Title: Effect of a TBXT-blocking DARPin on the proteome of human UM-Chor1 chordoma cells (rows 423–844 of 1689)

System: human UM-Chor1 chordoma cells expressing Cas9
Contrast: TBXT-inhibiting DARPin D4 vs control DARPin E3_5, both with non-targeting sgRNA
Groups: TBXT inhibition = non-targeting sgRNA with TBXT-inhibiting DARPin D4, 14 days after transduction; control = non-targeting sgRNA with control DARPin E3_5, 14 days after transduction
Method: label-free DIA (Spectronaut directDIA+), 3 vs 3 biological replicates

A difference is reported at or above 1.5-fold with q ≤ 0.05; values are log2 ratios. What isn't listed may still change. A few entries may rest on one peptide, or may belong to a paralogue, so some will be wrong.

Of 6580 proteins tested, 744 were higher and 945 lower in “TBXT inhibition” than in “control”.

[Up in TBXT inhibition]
SCARB1 (Scavenger receptor class B member 1): +1.1; ZSWIM6 (Zinc finger SWIM domain-containing protein 6): +1.1; SURF2 (Surfeit locus protein 2): +1.1; COA3 (Cytochrome c oxidase assembly factor 3 homolog, mitochondrial): +1.1; DNAJC3 (DnaJ homolog subfamily C member 3): +1.1; CTSB (Cathepsin B): +1.1; RRP12 (RRP12-like protein): +1.1; THBS1 (Thrombospondin-1): +1.1; COQ5 (2-methoxy-6-polyprenyl-1,4-benzoquinol methylase, mitochondrial): +1.1; DEPTOR (DEP domain-containing mTOR-interacting protein): +1.1; TTC7A (Tetratricopeptide repeat protein 7A): +1.1; ZFYVE16 (Zinc finger FYVE domain-containing protein 16): +1.1; FAM210B (Protein FAM210B, mitochondrial): +1.1; TGFBR1 (TGF-beta receptor type-1): +1.1; CPM (Carboxypeptidase M): +1.1; NUDT22 (Uridine diphosphate glucose pyrophosphatase NUDT22): +1.1; C6orf89 (Bombesin receptor-activated protein C6orf89): +1.1; RABAC1 (Prenylated Rab acceptor protein 1): +1.1; SRP14 (Signal recognition particle 14 kDa protein): +1.1; SDHAF1 (Succinate dehydrogenase assembly factor 1, mitochondrial): +1.1; ACSL4 (Long-chain-fatty-acid--CoA ligase 4): +1.0; ITPR1 (Inositol 1,4,5-trisphosphate-gated calcium channel ITPR1): +1.0.
ASPH (Aspartyl/asparaginyl beta-hydroxylase): +1.0; NFASC (Neurofascin): +1.0; SRPK1 (SRSF protein kinase 1): +1.0; NOP53 (Ribosome biogenesis protein NOP53): +1.0; TWNK (Twinkle mtDNA helicase): +1.0; SCO1 (Protein SCO1 homolog, mitochondrial): +1.0; SLC20A1 (Sodium-dependent phosphate transporter 1): +1.0; NUCB1 (Nucleobindin-1): +1.0; TSPYL1 (Testis-specific Y-encoded-like protein 1): +1.0; DCAF16 (DDB1- and CUL4-associated factor 16): +1.0; RRAS2 (Ras-related protein R-Ras2): +1.0; STX8 (Syntaxin-8): +1.0; NIFK (MKI67 FHA domain-interacting nucleolar phosphoprotein): +1.0; YPEL5 (Protein yippee-like 5): +1.0; RFFL (E3 ubiquitin-protein ligase rififylin): +1.0; ABHD11 (sn-1-specific diacylglycerol lipase ABHD11): +1.0; PPAN (Suppressor of SWI4 1 homolog): +1.0; FMC1 (Protein FMC1 homolog): +1.0; NOP16 (Nucleolar protein 16): +1.0; ATP5PF (ATP synthase peripheral stalk subunit F6, mitochondrial): +1.0; OS9 (Protein OS-9): +1.0; ETNK1 (Ethanolamine kinase 1): +1.0.
TOMM22 (Mitochondrial import receptor subunit TOM22 homolog): +1.0; WDR75 (WD repeat-containing protein 75): +1.0; RSL24D1 (Probable ribosome biogenesis protein RLP24): +1.0; LYRM4 (LYR motif-containing protein 4): +1.0; SLC39A6 (Zinc transporter ZIP6): +1.0; OSMR (Oncostatin-M-specific receptor subunit beta): +1.0; COX7A2L (Cytochrome c oxidase subunit 7A2-like, mitochondrial): +1.0; RASAL2 (Ras GTPase-activating protein nGAP): +1.0; TIMP1 (Metalloproteinase inhibitor 1): +1.0; TCTN3 (Tectonic-3): +1.0; HEATR1 (HEAT repeat-containing protein 1): +1.0; BACE2 (Beta-secretase 2): +1.0; MAFK (Transcription factor MafK): +1.0; FADS3 (Fatty acid desaturase 3): +1.0; ALDH3A2 (Aldehyde dehydrogenase family 3 member A2): +1.0; STK17A (Serine/threonine-protein kinase 17A): +1.0; SLC25A12 (Electrogenic aspartate/glutamate antiporter SLC25A12, mitochondrial): +1.0; GUF1 (Translation factor GUF1, mitochondrial): +1.0; MTRR (Methionine synthase reductase): +1.0; CALCOCO1 (Calcium-binding and coiled-coil domain-containing protein 1): +1.0; KPNA5 (Importin subunit alpha-6): +1.0; NDST1 (Bifunctional heparan sulfate N-deacetylase/N-sulfotransferase 1): +1.0.
MYL9 (Myosin regulatory light polypeptide 9): +1.0; VEZT (Vezatin): +1.0; PRKAR2B (cAMP-dependent protein kinase type II-beta regulatory subunit): +1.0; CDK4 (Cyclin-dependent kinase 4): +1.0; SFXN4 (Sideroflexin-4): +1.0; SMIM11 (Small integral membrane protein 11): +1.0; SERAC1 (Protein SERAC1): +1.0; AHNAK2 (Protein AHNAK2): +1.0; BCCIP (BRCA2 and CDKN1A-interacting protein): +1.0; PAM16 (Mitochondrial import inner membrane translocase subunit TIM16): +1.0; ERBIN (Erbin): +1.0; PTGES2 (Prostaglandin E synthase 2): +1.0; CTDNEP1 (CTD nuclear envelope phosphatase 1): +1.0; PLCB4 (1-phosphatidylinositol 4,5-bisphosphate phosphodiesterase beta-4): +1.0; VMA12 (Vacuolar ATPase assembly protein VMA12): +1.0; SLC48A1 (Heme transporter HRG1): +1.0; ITGB3 (Integrin beta-3): +1.0; DNTTIP1 (Deoxynucleotidyltransferase terminal-interacting protein 1): +1.0; NOP9 (Nucleolar protein 9): +1.0; TMEM33 (Transmembrane protein 33): +1.0; UBE2J2 (Ubiquitin-conjugating enzyme E2 J2): +1.0; MAIP1 (m-AAA protease-interacting protein 1, mitochondrial): +1.0.
OGFRL1 (Opioid growth factor receptor-like protein 1): +1.0; HEATR3 (HEAT repeat-containing protein 3): +1.0; FIS1 (Mitochondrial fission 1 protein): +0.9; KLHL9 (Kelch-like protein 9): +0.9; DPYSL3 (Dihydropyrimidinase-related protein 3): +0.9; FASTKD1 (FAST kinase domain-containing protein 1, mitochondrial): +0.9; TAF9/TAF9B (Transcription initiation factor TFIID subunit 9): +0.9; NOA1 (Nitric oxide-associated protein 1): +0.9; CPA4 (Carboxypeptidase A4): +0.9; UTP15 (U3 small nucleolar RNA-associated protein 15 homolog): +0.9; LAMTOR4 (Ragulator complex protein LAMTOR4): +0.9; LIPT1 (Lipoyl amidotransferase LIPT1, mitochondrial): +0.9; MTRF1L (Peptide chain release factor 1-like, mitochondrial): +0.9; RRP1 (Ribosomal RNA processing protein 1 homolog A): +0.9; RBM34 (RNA-binding protein 34): +0.9; MPV17L2 (Mpv17-like protein 2): +0.9; POM121 (Nuclear envelope pore membrane protein POM 121): +0.9; ANK2 (Ankyrin-2): +0.9; RMND1 (Required for meiotic nuclear division protein 1 homolog): +0.9; FITM2 (Acyl-coenzyme A diphosphatase FITM2): +0.9; MRM3 (rRNA methyltransferase 3, mitochondrial): +0.9; PTRH1 (Peptidyl-tRNA hydrolase): +0.9.
ATF7 (Cyclic AMP-dependent transcription factor ATF-7): +0.9; ANKLE2 (Ankyrin repeat and LEM domain-containing protein 2): +0.9; C1QBP (Complement component 1 Q subcomponent-binding protein, mitochondrial): +0.9; NOL12 (Nucleolar protein 12): +0.9; FEM1B (Protein fem-1 homolog B): +0.9; SLIRP (SRA stem-loop-interacting RNA-binding protein, mitochondrial): +0.9; DDX21 (Nucleolar RNA helicase 2): +0.9; TMBIM6 (Bax inhibitor 1): +0.9; UCK2 (Uridine-cytidine kinase 2): +0.9; NDUFA4 (Cytochrome c oxidase subunit NDUFA4): +0.9; NOSIP (Nitric oxide synthase-interacting protein): +0.9; CARS2 (Probable cysteine--tRNA ligase, mitochondrial): +0.9; L1CAM (Neural cell adhesion molecule L1): +0.9; MGAM (Maltase-glucoamylase): +0.9; ACSL1 (Long-chain-fatty-acid--CoA ligase 1): +0.9; SRFBP1 (Serum response factor-binding protein 1): +0.9; KLHDC4 (Kelch domain-containing protein 4): +0.9; DLG1 (Disks large homolog 1): +0.9; DDX55 (ATP-dependent RNA helicase DDX55): +0.9; POMT2 (Protein O-mannosyl-transferase 2): +0.9; TMEM223 (Transmembrane protein 223): +0.9; SEC14L1 (SEC14-like protein 1): +0.9.
B4GAT1 (Beta-1,4-glucuronyltransferase 1): +0.9; PGRMC2 (Membrane-associated progesterone receptor component 2): +0.9; SLC2A3/SLC2A14 (Solute carrier family 2, facilitated glucose transporter member 3): +0.9; MGAT4B (Alpha-1,3-mannosyl-glycoprotein 4-beta-N-acetylglucosaminyltransferase B): +0.9; TMEM115 (Transmembrane protein 115): +0.9; CEBPZ (CCAAT/enhancer-binding protein zeta): +0.9; CCDC127 (Coiled-coil domain-containing protein 127): +0.9; GRPEL1 (GrpE protein homolog 1, mitochondrial): +0.9; CCNYL1 (Cyclin-Y-like protein 1): +0.9; BCAT2 (Branched-chain-amino-acid aminotransferase, mitochondrial): +0.9; GTPBP4 (GTP-binding protein 4): +0.9; KIAA0319L (Dyslexia-associated protein KIAA0319-like protein): +0.9; KEAP1 (Kelch-like ECH-associated protein 1): +0.9; MCL1 (Induced myeloid leukemia cell differentiation protein Mcl-1): +0.9; SRXN1 (Sulfiredoxin-1): +0.9; RBMX2 (RNA-binding motif protein, X-linked 2): +0.9; PAG1 (Phosphoprotein associated with glycosphingolipid-enriched microdomains 1): +0.9; POLRMT (DNA-directed RNA polymerase, mitochondrial): +0.9; VMA22 (Vacuolar ATPase assembly protein VMA22): +0.9; AEN (Apoptosis-enhancing nuclease): +0.9; GLA (Alpha-galactosidase A): +0.9; EAPP (E2F-associated phosphoprotein): +0.9.
RDH13 (Retinol dehydrogenase 13): +0.9; SLC25A3 (Solute carrier family 25 member 3): +0.9; PSAP (Prosaposin): +0.9; NDUFB11 (NADH dehydrogenase [ubiquinone] 1 beta subcomplex subunit 11, mitochondrial): +0.9; DDX54 (ATP-dependent RNA helicase DDX54): +0.9; PWP2 (Periodic tryptophan protein 2 homolog): +0.9; BMS1 (Ribosome biogenesis protein BMS1 homolog): +0.9; NMNAT1 (Nicotinamide/nicotinic acid mononucleotide adenylyltransferase 1): +0.9; NOL7 (U3 small nucleolar RNA-associated protein NOL7): +0.9; TOMM5 (Mitochondrial import receptor subunit TOM5 homolog): +0.9; NDUFAF6 (NADH dehydrogenase (ubiquinone) complex I, assembly factor 6): +0.9; SYNM (Synemin): +0.9; TSR3 (18S rRNA aminocarboxypropyltransferase): +0.9; WDR3 (WD repeat-containing protein 3): +0.8; DDX31 (ATP-dependent DNA helicase DDX31): +0.8; NSA2 (Ribosome biogenesis protein NSA2 homolog): +0.8; MDFIC (MyoD family inhibitor domain-containing protein): +0.8; MCAT (Malonyl-CoA-acyl carrier protein transacylase, mitochondrial): +0.8; AATF (Protein AATF): +0.8; PARL (Presenilin-associated rhomboid-like protein, mitochondrial): +0.8; VMP1 (Vacuole membrane protein 1): +0.8; C6orf120 (UPF0669 protein C6orf120): +0.8.
BASP1 (Brain acid soluble protein 1): +0.8; C1GALT1C1 (C1GALT1-specific chaperone 1): +0.8; HDGFL3 (Hepatoma-derived growth factor-related protein 3): +0.8; TBC1D10A (TBC1 domain family member 10A): +0.8; HTATIP2 (Protein HTATIP2): +0.8; ATR (Serine/threonine-protein kinase ATR): +0.8; DIMT1 (Dimethyladenosine transferase): +0.8; ENSEMBL:ENSBTAP00000032840 (taurus) similar to apolipoprotein B, partial): +0.8; GDAP1 (Ganglioside-induced differentiation-associated protein 1): +0.8; JAK1 (Tyrosine-protein kinase JAK1): +0.8; NTPCR (Cancer-related nucleoside-triphosphatase): +0.8; SLC25A26 (Mitochondrial S-adenosylmethionine carrier protein): +0.8; MCRIP1 (Mapk-regulated corepressor-interacting protein 1): +0.8; SURF1 (Surfeit locus protein 1): +0.8; CDKN2A/CDKN2B (Cyclin-dependent kinase inhibitor 2A): +0.8; CES2 (Cocaine esterase): +0.8; RRP8 (Ribosomal RNA-processing protein 8): +0.8; UTP4 (U3 small nucleolar RNA-associated protein 4 homolog): +0.8; CCDC137 (Coiled-coil domain-containing protein 137): +0.8; GALNT2 (Polypeptide N-acetylgalactosaminyltransferase 2): +0.8; TMEM131 (Transmembrane protein 131): +0.8; MARS2 (Methionine--tRNA ligase, mitochondrial): +0.8.
ATP6AP1 (V-type proton ATPase subunit S1): +0.8; STEEP1 (STING ER exit protein): +0.8; CYSTM1 (Cysteine-rich and transmembrane domain-containing protein 1): +0.8; UTP11 (Probable U3 small nucleolar RNA-associated protein 11): +0.8; UBIAD1 (UbiA prenyltransferase domain-containing protein 1): +0.8; SSH1 (Protein phosphatase Slingshot homolog 1): +0.8; IGF2BP2 (Insulin-like growth factor 2 mRNA-binding protein 2): +0.8; HM13 (Signal peptide peptidase): +0.8; DDX27 (Probable ATP-dependent RNA helicase DDX27): +0.8; SLC39A10 (Zinc transporter ZIP10): +0.8; CERS5 (Ceramide synthase 5): +0.8; ATP1B3 (Sodium/potassium-transporting ATPase subunit beta-3): +0.8; ATPAF2 (ATP synthase mitochondrial F1 complex assembly factor 2): +0.8.

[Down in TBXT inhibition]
FAM98C (Protein FAM98C): -1.5; PCNA (Proliferating cell nuclear antigen): -1.5; CHAF1B (Chromatin assembly factor 1 subunit B): -1.4; ANLN (Anillin): -1.4; TOR3A (Torsin-3A): -1.4; CSRP2 (Cysteine and glycine-rich protein 2): -1.4; DGKQ (Diacylglycerol kinase theta): -1.4; PFKFB2 (6-phosphofructo-2-kinase/fructose-2,6-bisphosphatase 2): -1.4; SHMT1 (Serine hydroxymethyltransferase, cytosolic): -1.4; SAMHD1 (Deoxynucleoside triphosphate triphosphohydrolase SAMHD1): -1.4; HLA-H (Putative HLA class I histocompatibility antigen, alpha chain H): -1.4; CCDC43 (Coiled-coil domain-containing protein 43): -1.4; TXNRD3 (Thioredoxin reductase 3): -1.4; LMNB1 (Lamin-B1): -1.4; NEK7 (Serine/threonine-protein kinase Nek7): -1.4.
KIF23 (Kinesin-like protein KIF23): -1.4; KIAA1217 (Sickle tail protein homolog): -1.4; PDLIM4 (PDZ and LIM domain protein 4): -1.4; PDLIM1 (PDZ and LIM domain protein 1): -1.4; ARHGAP26 (Rho GTPase-activating protein 26): -1.4; ITGAE (Integrin alpha-E): -1.4; FLRT2 (Leucine-rich repeat transmembrane protein FLRT2): -1.4; POP5 (Ribonuclease P/MRP protein subunit POP5): -1.4; CARHSP1 (Calcium-regulated heat-stable protein 1): -1.4; CDH11 (Cadherin-11): -1.4; PPP1R14C (Protein phosphatase 1 regulatory subunit 14C): -1.4; Q8N1Y9 (Putative uncharacterized protein FLJ37218): -1.4; DYNLT3 (Dynein light chain Tctex-type 3): -1.4; COBLL1 (Cordon-bleu protein-like 1): -1.4; CSRP1 (Cysteine and glycine-rich protein 1): -1.3.
TKFC (Triokinase/FMN cyclase): -1.3; MCM2 (DNA replication licensing factor MCM2): -1.3; FSCN1 (Fascin): -1.3; DDX60 (Probable ATP-dependent RNA helicase DDX60): -1.3; MCM5 (DNA replication licensing factor MCM5): -1.3; CADPS2 (Calcium-dependent secretion activator 2): -1.3; NUDT4 (Diphosphoinositol polyphosphate phosphohydrolase 2): -1.3; SAMD9 (Sterile alpha motif domain-containing protein 9): -1.3; MCM7 (DNA replication licensing factor MCM7): -1.3; B4GALT4 (Beta-1,4-galactosyltransferase 4): -1.3; RAP1A (Ras-related protein Rap-1A): -1.3; ISYNA1 (Inositol-3-phosphate synthase 1): -1.3; IFRD1 (Interferon-related developmental regulator 1): -1.3; KIF11 (Kinesin-like protein KIF11): -1.3; COLGALT2 (Procollagen galactosyltransferase 2): -1.3.
BCAM (Basal cell adhesion molecule): -1.3; LIMCH1 (LIM and calponin homology domains-containing protein 1): -1.3; DYNLL1 (Dynein light chain 1, cytoplasmic): -1.3; RPS6KA1 (Ribosomal protein S6 kinase alpha-1): -1.3; MCM4 (DNA replication licensing factor MCM4): -1.3; PAQR4 (Progestin and adipoQ receptor family member 4): -1.3; MCM6 (DNA replication licensing factor MCM6): -1.3; TIMP3 (Metalloproteinase inhibitor 3): -1.3; TES (Testin): -1.3; SLC7A2 (Cationic amino acid transporter 2): -1.3; CRIP2 (Cysteine-rich protein 2): -1.3; PHF5A (PHD finger-like domain-containing protein 5A): -1.3; CAMK1D (Calcium/calmodulin-dependent protein kinase type 1D): -1.3; MCM3 (DNA replication licensing factor MCM3): -1.3; DHRS3 (Short-chain dehydrogenase/reductase 3): -1.3.
EIF1AX (Eukaryotic translation initiation factor 1A, X-chromosomal): -1.3; NHSL1 (NHS-like protein 1): -1.3; BSCL2 (Seipin): -1.3; RGS3 (Regulator of G-protein signaling 3): -1.3; TMPO (Lamina-associated polypeptide 2, isoform alpha): -1.3; SENP8 (Sentrin-specific protease 8): -1.3; GPAT4 (Glycerol-3-phosphate acyltransferase 4): -1.2; SERPINB6 (Serpin B6): -1.2; MAD2L1 (Mitotic spindle assembly checkpoint protein MAD2A): -1.2; RPS12 (Small ribosomal subunit protein eS12): -1.2; SLC2A13 (Proton myo-inositol cotransporter): -1.2; IQGAP3 (Ras GTPase-activating-like protein IQGAP3): -1.2; SHFL (Shiftless antiviral inhibitor of ribosomal frameshifting protein): -1.2; ARHGEF1 (Rho guanine nucleotide exchange factor 1): -1.2; PASK (PAS domain-containing serine/threonine-protein kinase): -1.2.
NT5DC1 (5'-nucleotidase domain-containing protein 1): -1.2; KNTC1 (Kinetochore-associated protein 1): -1.2; SORBS3 (Vinexin): -1.2; ASRGL1 (Isoaspartyl peptidase/L-asparaginase): -1.2; HELZ2 (3'-5' exoribonuclease HELZ2): -1.2; RSRC2 (Arginine/serine-rich coiled-coil protein 2): -1.2; SLC26A2 (Sulfate transporter): -1.2; PDXK (Pyridoxal kinase): -1.2; MKI67 (Proliferation marker protein Ki-67): -1.2; TOP2A (DNA topoisomerase 2-alpha): -1.2; CNBP (CCHC-type zinc finger nucleic acid binding protein): -1.2; ENSEMBL:ENSBTAP00000037665 (taurus) similar to Pregnancy zone protein, partial): -1.2; SEPTIN5 (Septin-5): -1.2; PPP1R3D (Protein phosphatase 1 regulatory subunit 3D): -1.2; DPYSL2 (Dihydropyrimidinase-related protein 2): -1.2.
PDE1C (Dual specificity calcium/calmodulin-dependent 3',5'-cyclic nucleotide phosphodiesterase 1C): -1.2; AP3B2 (AP-3 complex subunit beta-2): -1.2; CAVIN2 (Caveolae-associated protein 2): -1.2; PPP1R12B (Protein phosphatase 1 regulatory subunit 12B): -1.2; HMGN2 (Non-histone chromosomal protein HMG-17): -1.2; GALNT3 (Polypeptide N-acetylgalactosaminyltransferase 3): -1.2; STMN1 (Stathmin): -1.2; CCN2 (CCN family member 2): -1.2; RNASE1 (Ribonuclease pancreatic): -1.2; SLC37A4 (Glucose-6-phosphate exchanger SLC37A4): -1.2; CDK18 (Cyclin-dependent kinase 18): -1.2; GALM (Galactose mutarotase): -1.2; GTF2A2 (Transcription initiation factor IIA subunit 2): -1.2; ABCG2 (Broad substrate specificity ATP-binding cassette transporter ABCG2): -1.2; TMEM106A (Transmembrane protein 106A): -1.2.
ALCAM (CD166 antigen): -1.2; SVIL (Supervillin): -1.2; HSPA1A/HSPA1B (Heat shock 70 kDa protein 1A): -1.2; SIPA1L3 (Signal-induced proliferation-associated 1-like protein 3): -1.2; PLCD1 (1-phosphatidylinositol 4,5-bisphosphate phosphodiesterase delta-1): -1.2; CNP (2',3'-cyclic-nucleotide 3'-phosphodiesterase): -1.2; ERCC6L (DNA excision repair protein ERCC-6-like): -1.1; CAP2 (Adenylyl cyclase-associated protein 2): -1.1; FLOT1 (Flotillin-1): -1.1; ARL6IP1 (ADP-ribosylation factor-like protein 6-interacting protein 1): -1.1; EIF1AY (Eukaryotic translation initiation factor 1A, Y-chromosomal): -1.1; TAGLN2 (Transgelin-2): -1.1; FANCI (Fanconi anemia group I protein): -1.1; ABCB1 (ATP-dependent translocase ABCB1): -1.1; SLC7A6OS (Probable RNA polymerase II nuclear localization protein SLC7A6OS): -1.1.
DCLK2 (Serine/threonine-protein kinase DCLK2): -1.1; NGEF (Ephexin-1): -1.1; TRIP13 (Pachytene checkpoint protein 2 homolog): -1.1; TUBGCP6 (Gamma-tubulin complex component 6): -1.1; FEN1 (Flap endonuclease 1): -1.1; SLC27A3 (Long-chain fatty acid transport protein 3): -1.1; TPX2 (Targeting protein for Xklp2): -1.1; ATP9A (Probable phospholipid-transporting ATPase IIA): -1.1; STXBP2 (Syntaxin-binding protein 2): -1.1; VAMP8 (Vesicle-associated membrane protein 8): -1.1; ATP13A2 (Polyamine-transporting ATPase 13A2): -1.1; MTSS2 (Protein MTSS 2): -1.1; ZFYVE19 (Abscission/NoCut checkpoint regulator): -1.1; C2orf72 (Uncharacterized protein C2orf72): -1.1; NOMO2 (BOS complex subunit NOMO2): -1.1.
ZNF22 (Zinc finger protein 22): -1.1; BDH2 (Dehydrogenase/reductase SDR family member 6): -1.1; GNAI1 (Guanine nucleotide-binding protein G(i) subunit alpha-1): -1.1; CLU (Clusterin): -1.1; TMEM123 (Porimin): -1.1; LMNB2 (Lamin-B2): -1.1; STAMBP (STAM-binding protein): -1.1; CRMP1 (Dihydropyrimidinase-related protein 1): -1.1; TANC1 (Protein TANC1): -1.1; PTER (N-acetyltaurine hydrolase): -1.1; MYO10 (Unconventional myosin-X): -1.1; NCK2 (Cytoplasmic protein NCK2): -1.1; TRIM21 (E3 ubiquitin-protein ligase TRIM21): -1.1; NCAPG (Condensin complex subunit 3): -1.1; RHOB (Rho-related GTP-binding protein RhoB): -1.1.
ZBED1 (E3 SUMO-protein ligase ZBED1): -1.1; RBMS2 (RNA-binding motif, single-stranded-interacting protein 2): -1.1; SLC20A2 (Sodium-dependent phosphate transporter 2): -1.1; MAFF (Transcription factor MafF): -1.1; ALDH1L2 (Mitochondrial 10-formyltetrahydrofolate dehydrogenase): -1.1; RAB43 (Ras-related protein Rab-43): -1.1; CASKIN2 (Caskin-2): -1.1; S100A1 (Protein S100-A1): -1.1; LRATD2 (Protein LRATD2): -1.1; ELOF1 (Transcription elongation factor 1 homolog): -1.1; CTCF (Transcriptional repressor CTCF): -1.1; COPZ2 (Coatomer subunit zeta-2): -1.1; UQCRH (Cytochrome b-c1 complex subunit 6, mitochondrial): -1.1; MALT1 (Mucosa-associated lymphoid tissue lymphoma translocation protein 1): -1.1; ISG20 (Interferon-stimulated gene 20 kDa protein): -1.1.
MDP1 (Magnesium-dependent phosphatase 1): -1.1; NSL1 (Kinetochore-associated protein NSL1 homolog): -1.1; SHROOM4 (Protein Shroom4): -1.1; TEX2 (Testis-expressed protein 2): -1.1; DSG3 (Desmoglein-3): -1.1; GMPPB (Mannose-1-phosphate guanylyltransferase catalytic subunit beta): -1.1; ANKRD44 (Serine/threonine-protein phosphatase 6 regulatory ankyrin repeat subunit B): -1.0; STXBP6 (Syntaxin-binding protein 6): -1.0; POGLUT3 (Protein O-glucosyltransferase 3): -1.0; P4HTM (Transmembrane prolyl 4-hydroxylase): -1.0; WARS1 (Tryptophan--tRNA ligase, cytoplasmic): -1.0; PDE5A (cGMP-specific 3',5'-cyclic phosphodiesterase): -1.0; SMC4 (Structural maintenance of chromosomes protein 4): -1.0; RABGGTA (Geranylgeranyl transferase type-2 subunit alpha): -1.0; MAGED1 (Melanoma-associated antigen D1): -1.0.
PTS (6-pyruvoyl tetrahydrobiopterin synthase): -1.0; SAV1 (Protein salvador homolog 1): -1.0; NASP (Nuclear autoantigenic sperm protein): -1.0; STAT3 (Signal transducer and activator of transcription 3): -1.0; PLSCR4 (Phospholipid scramblase 4): -1.0; ANXA5 (Annexin A5): -1.0; CD276 (CD276 antigen): -1.0; PGK2 (Phosphoglycerate kinase 2): -1.0; EPS8L2 (Epidermal growth factor receptor kinase substrate 8-like protein 2): -1.0; POLD1 (DNA polymerase delta catalytic subunit): -1.0; APPL2 (DCC-interacting protein 13-beta): -1.0; HMGXB4 (HMG domain-containing protein 4): -1.0; PFKFB4 (6-phosphofructo-2-kinase/fructose-2,6-bisphosphatase 4): -1.0; STK4 (Serine/threonine-protein kinase 4): -1.0; DVL2 (Segment polarity protein dishevelled homolog DVL-2): -1.0.
POLA2 (DNA polymerase alpha subunit B): -1.0; NCAPD2 (Condensin complex subunit 1): -1.0; TBCB (Tubulin-folding cofactor B): -1.0; GSTCD (Glutathione S-transferase C-terminal domain-containing protein): -1.0; UGDH (UDP-glucose 6-dehydrogenase): -1.0; TPM1 (Tropomyosin alpha-1 chain): -1.0; MGME1 (Mitochondrial genome maintenance exonuclease 1): -1.0; SCARF2 (Scavenger receptor class F member 2): -1.0; MGLL (Monoglyceride lipase): -1.0; TNPO2 (Transportin-2): -1.0; GALE (UDP-glucose 4-epimerase): -1.0; AFAP1L1 (Actin filament-associated protein 1-like 1): -1.0; PRUNE1 (Exopolyphosphatase PRUNE1): -1.0; LDHA (L-lactate dehydrogenase A chain): -1.0; CFAP36 (Cilia- and flagella-associated protein 36): -1.0.
MAN2B1 (Lysosomal alpha-mannosidase): -1.0.